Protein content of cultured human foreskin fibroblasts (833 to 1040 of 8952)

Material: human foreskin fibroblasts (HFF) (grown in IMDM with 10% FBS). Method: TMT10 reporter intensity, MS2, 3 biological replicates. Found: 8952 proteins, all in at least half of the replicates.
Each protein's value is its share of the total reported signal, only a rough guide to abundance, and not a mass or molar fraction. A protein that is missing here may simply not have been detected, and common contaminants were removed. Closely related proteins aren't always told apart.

{"symbol": "PLCB3", "name": "1-phosphatidylinositol 4,5-bisphosphate phosphodiesterase beta-3", "abundance (%)": 0.027}
{"symbol": "RPS7", "name": "Small ribosomal subunit protein eS7", "abundance (%)": 0.027}
{"symbol": "AGL", "name": "Glycogen debranching enzyme", "abundance (%)": 0.027}
{"symbol": "IQGAP3", "name": "Ras GTPase-activating-like protein IQGAP3", "abundance (%)": 0.027}
{"symbol": "RCN1", "name": "Reticulocalbin-1", "abundance (%)": 0.027}
{"symbol": "HNRNPA0", "name": "Heterogeneous nuclear ribonucleoprotein A0", "abundance (%)": 0.027}
{"symbol": "LPP", "name": "Lipoma-preferred partner", "abundance (%)": 0.027}
{"symbol": "YWHAH", "name": "14-3-3 protein eta", "abundance (%)": 0.027}
{"symbol": "PDHA1", "name": "Pyruvate dehydrogenase E1 component subunit alpha, somatic form, mitochondrial", "abundance (%)": 0.027}
{"symbol": "NAMPT", "name": "Nicotinamide phosphoribosyltransferase", "abundance (%)": 0.027}
{"symbol": "OGDH", "name": "2-oxoglutarate dehydrogenase complex component E1", "abundance (%)": 0.027}
{"symbol": "CUL2", "name": "Cullin-2", "abundance (%)": 0.027}
{"symbol": "RRP12", "name": "RRP12-like protein", "abundance (%)": 0.026}
{"symbol": "VAPA", "name": "Vesicle-associated membrane protein-associated protein A", "abundance (%)": 0.026}
{"symbol": "MAP4K4", "name": "non-specific serine/threonine protein kinase", "abundance (%)": 0.026}
{"symbol": "WDR44", "name": "WD repeat-containing protein 44", "abundance (%)": 0.026}
{"symbol": "RCC2", "name": "Protein RCC2", "abundance (%)": 0.026}
{"symbol": "PSMD12", "name": "26S proteasome non-ATPase regulatory subunit 12", "abundance (%)": 0.026}
{"symbol": "NLN", "name": "Neurolysin, mitochondrial", "abundance (%)": 0.026}
{"symbol": "NAT10", "name": "RNA cytidine acetyltransferase", "abundance (%)": 0.026}
{"symbol": "EIF2A", "name": "Eukaryotic translation initiation factor 2A", "abundance (%)": 0.026}
{"symbol": "FHL1", "name": "Four and a half LIM domains protein 1", "abundance (%)": 0.026}
{"symbol": "FUBP3", "name": "Far upstream element-binding protein 3", "abundance (%)": 0.026}
{"symbol": "POLR2B", "name": "DNA-directed RNA polymerase II subunit RPB2", "abundance (%)": 0.026}
{"symbol": "IPO7", "name": "Importin-7", "abundance (%)": 0.026}
{"symbol": "ME1", "name": "NADP-dependent malic enzyme", "abundance (%)": 0.026}
{"symbol": "RPS11", "name": "Small ribosomal subunit protein uS17", "abundance (%)": 0.026}
{"symbol": "HDAC2", "name": "Histone deacetylase 2", "abundance (%)": 0.026}
{"symbol": "CUL1", "name": "Cullin-1", "abundance (%)": 0.026}
{"symbol": "STOM", "name": "Stomatin", "abundance (%)": 0.026}
{"symbol": "PCYOX1", "name": "Prenylcysteine oxidase 1", "abundance (%)": 0.026}
{"symbol": "ARPC5", "name": "Actin-related protein 2/3 complex subunit 5", "abundance (%)": 0.026}
{"symbol": "GBA1", "name": "Lysosomal acid glucosylceramidase", "abundance (%)": 0.026}
{"symbol": "RPL17", "name": "Large ribosomal subunit protein uL22", "abundance (%)": 0.026}
{"symbol": "PRMT5", "name": "Protein arginine N-methyltransferase 5", "abundance (%)": 0.026}
{"symbol": "PREP", "name": "Prolyl endopeptidase", "abundance (%)": 0.026}
{"symbol": "RPS18", "name": "Small ribosomal subunit protein uS13", "abundance (%)": 0.026}
{"symbol": "PARVA", "name": "Alpha-parvin", "abundance (%)": 0.026}
{"symbol": "LRBA", "name": "Lipopolysaccharide-responsive and beige-like anchor protein", "abundance (%)": 0.026}
{"symbol": "HK2", "name": "Hexokinase-2", "abundance (%)": 0.026}
{"symbol": "MAT2A", "name": "S-adenosylmethionine synthase isoform type-2", "abundance (%)": 0.026}
{"symbol": "ARF1", "name": "ADP-ribosylation factor 1", "abundance (%)": 0.026}
{"symbol": "CAPNS1", "name": "Calpain small subunit 1", "abundance (%)": 0.026}
{"symbol": "COLGALT1", "name": "Procollagen galactosyltransferase 1", "abundance (%)": 0.026}
{"symbol": "FLOT1", "name": "Flotillin-1", "abundance (%)": 0.026}
{"symbol": "CNDP2", "name": "Cytosolic non-specific dipeptidase", "abundance (%)": 0.026}
{"symbol": "AKR1C1", "name": "Aldo-keto reductase family 1 member C1", "abundance (%)": 0.026}
{"symbol": "RAB3B", "name": "Ras-related protein Rab-3B", "abundance (%)": 0.026}
{"symbol": "TMX3", "name": "Protein disulfide-isomerase TMX3", "abundance (%)": 0.026}
{"symbol": "RPL34", "name": "Large ribosomal subunit protein eL34", "abundance (%)": 0.026}
{"symbol": "GEMIN5", "name": "Gem-associated protein 5", "abundance (%)": 0.026}
{"symbol": "RPL21", "name": "Large ribosomal subunit protein eL21", "abundance (%)": 0.026}
{"symbol": "THOP1", "name": "Thimet oligopeptidase", "abundance (%)": 0.026}
{"symbol": "RPS6", "name": "Small ribosomal subunit protein eS6", "abundance (%)": 0.026}
{"symbol": "YLPM1", "name": "YLP motif-containing protein 1", "abundance (%)": 0.026}
{"symbol": "AMPD2", "name": "AMP deaminase 2", "abundance (%)": 0.026}
{"symbol": "MTHFD1L", "name": "Monofunctional C1-tetrahydrofolate synthase, mitochondrial", "abundance (%)": 0.026}
{"symbol": "THRAP3", "name": "Thyroid hormone receptor-associated protein 3", "abundance (%)": 0.026}
{"symbol": "HNRNPH3", "name": "Heterogeneous nuclear ribonucleoprotein H3", "abundance (%)": 0.026}
{"symbol": "KDM3B", "name": "Lysine-specific demethylase 3B", "abundance (%)": 0.026}
{"symbol": "RO60", "name": "RNA-binding protein RO60", "abundance (%)": 0.026}
{"symbol": "PRDX2", "name": "Peroxiredoxin-2", "abundance (%)": 0.026}
{"symbol": "AHSA1", "name": "Activator of 90 kDa heat shock protein ATPase homolog 1", "abundance (%)": 0.026}
{"symbol": "TWF2", "name": "Twinfilin-2", "abundance (%)": 0.026}
{"symbol": "GOLGA2", "name": "Golgin subfamily A member 2", "abundance (%)": 0.026}
{"symbol": "CCAR1", "name": "Cell division cycle and apoptosis regulator protein 1", "abundance (%)": 0.026}
{"symbol": "AASS", "name": "Alpha-aminoadipic semialdehyde synthase, mitochondrial", "abundance (%)": 0.026}
{"symbol": "ITGA3", "name": "Integrin alpha-3", "abundance (%)": 0.026}
{"symbol": "WNK1", "name": "Serine/threonine-protein kinase WNK1", "abundance (%)": 0.025}
{"symbol": "STAM", "name": "Signal transducing adapter molecule 1", "abundance (%)": 0.025}
{"symbol": "TJP2", "name": "Tight junction protein 2", "abundance (%)": 0.025}
{"symbol": "RPL15", "name": "Large ribosomal subunit protein eL15", "abundance (%)": 0.025}
{"symbol": "IGF2BP3", "name": "Insulin-like growth factor 2 mRNA-binding protein 3", "abundance (%)": 0.025}
{"symbol": "NDUFS1", "name": "NADH-ubiquinone oxidoreductase 75 kDa subunit, mitochondrial", "abundance (%)": 0.025}
{"symbol": "CLIP2", "name": "CAP-Gly domain-containing linker protein 2", "abundance (%)": 0.025}
{"symbol": "NCAPD2", "name": "Condensin complex subunit 1", "abundance (%)": 0.025}
{"symbol": "FARP1", "name": "FERM, ARHGEF and pleckstrin domain-containing protein 1", "abundance (%)": 0.025}
{"symbol": "SUPT6H", "name": "Transcription elongation factor SPT6", "abundance (%)": 0.025}
{"symbol": "PXN", "name": "Paxillin", "abundance (%)": 0.025}
{"symbol": "TOR1AIP1", "name": "Torsin-1A-interacting protein 1", "abundance (%)": 0.025}
{"symbol": "PTPN11", "name": "Tyrosine-protein phosphatase non-receptor type 11", "abundance (%)": 0.025}
{"symbol": "PXDN", "name": "Peroxidasin homolog", "abundance (%)": 0.025}
{"symbol": "EXOC2", "name": "Exocyst complex component 2", "abundance (%)": 0.025}
{"symbol": "NOP2", "name": "28S rRNA (cytosine(4447)-C(5))-methyltransferase", "abundance (%)": 0.025}
{"symbol": "SUCLG2", "name": "Succinate--CoA ligase [GDP-forming] subunit beta, mitochondrial", "abundance (%)": 0.025}
{"symbol": "FBLN2", "name": "Fibulin-2", "abundance (%)": 0.025}
{"symbol": "DYNC2H1", "name": "Cytoplasmic dynein 2 heavy chain 1", "abundance (%)": 0.025}
{"symbol": "PEPD", "name": "Xaa-Pro dipeptidase", "abundance (%)": 0.025}
{"symbol": "HM13", "name": "Signal peptide peptidase", "abundance (%)": 0.025}
{"symbol": "FH", "name": "Fumarate hydratase, mitochondrial", "abundance (%)": 0.025}
{"symbol": "CRYZ", "name": "Quinone oxidoreductase", "abundance (%)": 0.025}
{"symbol": "SCRIB", "name": "Protein scribble homolog", "abundance (%)": 0.025}
{"symbol": "BZW2", "name": "eIF5-mimic protein 1", "abundance (%)": 0.025}
{"symbol": "HNRNPF", "name": "Heterogeneous nuclear ribonucleoprotein F", "abundance (%)": 0.025}
{"symbol": "RABEP1", "name": "Rab GTPase-binding effector protein 1", "abundance (%)": 0.025}
{"symbol": "LIPA", "name": "Lysosomal acid lipase/cholesteryl ester hydrolase", "abundance (%)": 0.025}
{"symbol": "SUCLA2", "name": "Succinate--CoA ligase [ADP-forming] subunit beta, mitochondrial", "abundance (%)": 0.025}
{"symbol": "EMC1", "name": "ER membrane protein complex subunit 1", "abundance (%)": 0.025}
{"symbol": "HNRNPDL", "name": "Heterogeneous nuclear ribonucleoprotein D-like", "abundance (%)": 0.025}
{"symbol": "HNRNPAB", "name": "Heterogeneous nuclear ribonucleoprotein A/B", "abundance (%)": 0.025}
{"symbol": "EHBP1", "name": "EH domain-binding protein 1", "abundance (%)": 0.025}
{"symbol": "OSBPL8", "name": "Oxysterol-binding protein-related protein 8", "abundance (%)": 0.025}
{"symbol": "GFM1", "name": "Elongation factor G, mitochondrial", "abundance (%)": 0.025}
{"symbol": "ARHGAP35", "name": "Rho GTPase-activating protein 35", "abundance (%)": 0.025}
{"symbol": "SEMA7A", "name": "Semaphorin-7A", "abundance (%)": 0.025}
{"symbol": "HNRNPUL1", "name": "Heterogeneous nuclear ribonucleoprotein U-like protein 1", "abundance (%)": 0.025}
{"symbol": "UQCRC2", "name": "Cytochrome b-c1 complex subunit 2, mitochondrial", "abundance (%)": 0.025}
{"symbol": "MMP14", "name": "Matrix metalloproteinase-14", "abundance (%)": 0.024}
{"symbol": "RAB11B", "name": "Ras-related protein Rab-11B", "abundance (%)": 0.024}
{"symbol": "ITSN1", "name": "Intersectin-1", "abundance (%)": 0.024}
{"symbol": "EIF5", "name": "Eukaryotic translation initiation factor 5", "abundance (%)": 0.024}
{"symbol": "RSL1D1", "name": "Ribosomal L1 domain-containing protein 1", "abundance (%)": 0.024}
{"symbol": "SDHA", "name": "Succinate dehydrogenase [ubiquinone] flavoprotein subunit, mitochondrial", "abundance (%)": 0.024}
{"symbol": "HNRNPD", "name": "Heterogeneous nuclear ribonucleoprotein D0", "abundance (%)": 0.024}
{"symbol": "SPECC1L", "name": "Cytospin-A", "abundance (%)": 0.024}
{"symbol": "ARID1A", "name": "AT-rich interactive domain-containing protein 1A", "abundance (%)": 0.024}
{"symbol": "BIRC6", "name": "Dual E2 ubiquitin-conjugating enzyme/E3 ubiquitin-protein ligase BIRC6", "abundance (%)": 0.024}
{"symbol": "SEC13", "name": "Protein SEC13 homolog", "abundance (%)": 0.024}
{"symbol": "ACTG1", "name": "Actin, cytoplasmic 2", "abundance (%)": 0.024}
{"symbol": "CAPG", "name": "Macrophage-capping protein", "abundance (%)": 0.024}
{"symbol": "MAPRE1", "name": "Microtubule-associated protein RP/EB family member 1", "abundance (%)": 0.024}
{"symbol": "LRRC40", "name": "Leucine-rich repeat-containing protein 40", "abundance (%)": 0.024}
{"symbol": "LONP1", "name": "Lon protease homolog, mitochondrial", "abundance (%)": 0.024}
{"symbol": "ZNF462", "name": "Zinc finger protein 462", "abundance (%)": 0.024}
{"symbol": "NIPBL", "name": "Nipped-B-like protein", "abundance (%)": 0.024}
{"symbol": "VPS4A", "name": "Vacuolar protein sorting-associated protein 4A", "abundance (%)": 0.024}
{"symbol": "RAB5C", "name": "Ras-related protein Rab-5C", "abundance (%)": 0.024}
{"symbol": "EIF3H", "name": "Eukaryotic translation initiation factor 3 subunit H", "abundance (%)": 0.024}
{"symbol": "RNF40", "name": "E3 ubiquitin-protein ligase BRE1B", "abundance (%)": 0.024}
{"symbol": "PGD", "name": "6-phosphogluconate dehydrogenase, decarboxylating", "abundance (%)": 0.024}
{"symbol": "PRDX3", "name": "Thioredoxin-dependent peroxide reductase, mitochondrial", "abundance (%)": 0.024}
{"symbol": "RPL18A", "name": "Large ribosomal subunit protein eL20", "abundance (%)": 0.024}
{"symbol": "MPDZ", "name": "Multiple PDZ domain protein", "abundance (%)": 0.024}
{"symbol": "TMPO", "name": "Lamina-associated polypeptide 2, isoform alpha", "abundance (%)": 0.024}
{"symbol": "FAP", "name": "Prolyl endopeptidase FAP", "abundance (%)": 0.024}
{"symbol": "MAN2A1", "name": "Alpha-mannosidase 2", "abundance (%)": 0.024}
{"symbol": "PPP1CB", "name": "Serine/threonine-protein phosphatase PP1-beta catalytic subunit", "abundance (%)": 0.024}
{"symbol": "SCYL2", "name": "SCY1-like protein 2", "abundance (%)": 0.024}
{"symbol": "GLRX3", "name": "Glutaredoxin-3", "abundance (%)": 0.024}
{"symbol": "PSMC6", "name": "26S proteasome regulatory subunit 10B", "abundance (%)": 0.024}
{"symbol": "CTTNBP2NL", "name": "CTTNBP2 N-terminal-like protein", "abundance (%)": 0.024}
{"symbol": "GPD2", "name": "Glycerol-3-phosphate dehydrogenase, mitochondrial", "abundance (%)": 0.024}
{"symbol": "WASHC4", "name": "WASH complex subunit 4", "abundance (%)": 0.024}
{"symbol": "SSRP1", "name": "FACT complex subunit SSRP1", "abundance (%)": 0.024}
{"symbol": "SCYL1", "name": "N-terminal kinase-like protein", "abundance (%)": 0.024}
{"symbol": "XPOT", "name": "Exportin-T", "abundance (%)": 0.024}
{"symbol": "RBM25", "name": "RNA-binding protein 25", "abundance (%)": 0.024}
{"symbol": "SART1", "name": "U4/U6.U5 tri-snRNP-associated protein 1", "abundance (%)": 0.024}
{"symbol": "MTA2", "name": "Metastasis-associated protein MTA2", "abundance (%)": 0.024}
{"symbol": "AKR1A1", "name": "Aldo-keto reductase family 1 member A1", "abundance (%)": 0.024}
{"symbol": "EIF3I", "name": "Eukaryotic translation initiation factor 3 subunit I", "abundance (%)": 0.024}
{"symbol": "EEF1B2", "name": "Elongation factor 1-beta", "abundance (%)": 0.024}
{"symbol": "TRIP12", "name": "E3 ubiquitin-protein ligase TRIP12", "abundance (%)": 0.024}
{"symbol": "DHX29", "name": "ATP-dependent RNA helicase DHX29", "abundance (%)": 0.024}
{"symbol": "SUGT1", "name": "Protein SGT1 homolog", "abundance (%)": 0.024}
{"symbol": "CPD", "name": "Carboxypeptidase D", "abundance (%)": 0.024}
{"symbol": "PSMA7", "name": "Proteasome subunit alpha type-7", "abundance (%)": 0.024}
{"symbol": "TRRAP", "name": "Transformation/transcription domain-associated protein", "abundance (%)": 0.024}
{"symbol": "PMM2", "name": "Phosphomannomutase 2", "abundance (%)": 0.024}
{"symbol": "RAB2A", "name": "Ras-related protein Rab-2A", "abundance (%)": 0.024}
{"symbol": "HMGB2", "name": "High mobility group protein B2", "abundance (%)": 0.024}
{"symbol": "CBR1", "name": "Carbonyl reductase [NADPH] 1", "abundance (%)": 0.024}
{"symbol": "RRP1B", "name": "Ribosomal RNA processing protein 1 homolog B", "abundance (%)": 0.024}
{"symbol": "TNS3", "name": "Tensin-3", "abundance (%)": 0.024}
{"symbol": "CCDC47", "name": "PAT complex subunit CCDC47", "abundance (%)": 0.024}
{"symbol": "STT3B", "name": "Dolichyl-diphosphooligosaccharide--protein glycosyltransferase subunit STT3B", "abundance (%)": 0.023}
{"symbol": "CDK11B", "name": "Cyclin-dependent kinase 11B", "abundance (%)": 0.023}
{"symbol": "DIP2B", "name": "Disco-interacting protein 2 homolog B", "abundance (%)": 0.023}
{"symbol": "ACSL3", "name": "Fatty acid CoA ligase Acsl3", "abundance (%)": 0.023}
{"symbol": "ATP6V1B2", "name": "V-type proton ATPase subunit B, brain isoform", "abundance (%)": 0.023}
{"symbol": "DDX42", "name": "ATP-dependent RNA helicase DDX42", "abundance (%)": 0.023}
{"symbol": "ALDOC", "name": "Fructose-bisphosphate aldolase C", "abundance (%)": 0.023}
{"symbol": "AGO2", "name": "Protein argonaute-2", "abundance (%)": 0.023}
{"symbol": "LIG1", "name": "DNA ligase 1", "abundance (%)": 0.023}
{"symbol": "PIK3C2A", "name": "Phosphatidylinositol 4-phosphate 3-kinase C2 domain-containing subunit alpha", "abundance (%)": 0.023}
{"symbol": "RPL12", "name": "Large ribosomal subunit protein uL11", "abundance (%)": 0.023}
{"symbol": "RPS15A", "name": "Small ribosomal subunit protein uS8", "abundance (%)": 0.023}
{"symbol": "UBA2", "name": "SUMO-activating enzyme subunit 2", "abundance (%)": 0.023}
{"symbol": "PCM1", "name": "Pericentriolar material 1 protein", "abundance (%)": 0.023}
{"symbol": "MTA1", "name": "Metastasis-associated protein MTA1", "abundance (%)": 0.023}
{"symbol": "SLC3A2", "name": "Amino acid transporter heavy chain SLC3A2", "abundance (%)": 0.023}
{"symbol": "SUB1", "name": "Activated RNA polymerase II transcriptional coactivator p15", "abundance (%)": 0.023}
{"symbol": "CORO1B", "name": "Coronin-1B", "abundance (%)": 0.023}
{"symbol": "PSMA4", "name": "Proteasome subunit alpha type-4", "abundance (%)": 0.023}
{"symbol": "NANS", "name": "N-acetylneuraminate-9-phosphate synthase", "abundance (%)": 0.023}
{"symbol": "APMAP", "name": "Adipocyte plasma membrane-associated protein", "abundance (%)": 0.023}
{"symbol": "PTPN1", "name": "Tyrosine-protein phosphatase non-receptor type 1", "abundance (%)": 0.023}
{"symbol": "PSMD6", "name": "26S proteasome non-ATPase regulatory subunit 6", "abundance (%)": 0.023}
{"symbol": "SPTBN2", "name": "Spectrin beta chain, non-erythrocytic 2", "abundance (%)": 0.023}
{"symbol": "BAG2", "name": "BAG family molecular chaperone regulator 2", "abundance (%)": 0.023}
{"symbol": "CLASP2", "name": "CLIP-associating protein 1", "abundance (%)": 0.023}
{"symbol": "RFTN1", "name": "Raftlin", "abundance (%)": 0.023}
{"symbol": "EIF3M", "name": "Eukaryotic translation initiation factor 3 subunit M", "abundance (%)": 0.023}
{"symbol": "NAV1", "name": "Neuron navigator 1", "abundance (%)": 0.023}
{"symbol": "COPS2", "name": "COP9 signalosome complex subunit 2", "abundance (%)": 0.023}
{"symbol": "NBAS", "name": "NBAS subunit of NRZ tethering complex", "abundance (%)": 0.023}
{"symbol": "DDX39A", "name": "ATP-dependent RNA helicase DDX39A", "abundance (%)": 0.023}
{"symbol": "API5", "name": "Apoptosis inhibitor 5", "abundance (%)": 0.023}
{"symbol": "EPS15", "name": "Epidermal growth factor receptor substrate 15", "abundance (%)": 0.023}
{"symbol": "WDHD1", "name": "WD repeat and HMG-box DNA-binding protein 1", "abundance (%)": 0.023}
{"symbol": "GOPC", "name": "Golgi-associated PDZ and coiled-coil motif-containing protein", "abundance (%)": 0.023}
{"symbol": "NIT2", "name": "Omega-amidase NIT2", "abundance (%)": 0.023}
{"symbol": "WDR11", "name": "WD repeat-containing protein 11", "abundance (%)": 0.023}
{"symbol": "AKAP13", "name": "A-kinase anchor protein 13", "abundance (%)": 0.023}
{"symbol": "EXOC4", "name": "Exocyst complex component 4", "abundance (%)": 0.023}
{"symbol": "PTGES3", "name": "Prostaglandin E synthase 3", "abundance (%)": 0.023}
{"symbol": "LMAN1", "name": "Protein ERGIC-53", "abundance (%)": 0.023}
{"symbol": "SNX6", "name": "Sorting nexin-6", "abundance (%)": 0.023}